**Sce – E3 ubiquitin-protein ligase RING1 in Drosophila melanogaster [Q9VB08]**

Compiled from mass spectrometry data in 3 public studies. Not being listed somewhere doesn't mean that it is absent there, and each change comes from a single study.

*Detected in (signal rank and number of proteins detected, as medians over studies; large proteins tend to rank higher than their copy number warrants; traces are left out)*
S2R+ cells [#2900 of 4200 (1 study)]
prepupa [#4700 of 6900 (1 study)]

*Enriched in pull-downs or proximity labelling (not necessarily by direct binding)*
anti-protein A pull-downs from cryo-milled Drosophila melanogaster embryos; NTAP-Ph pull-down vs mock pull-down: quantified only in NTAP-Ph (n=3)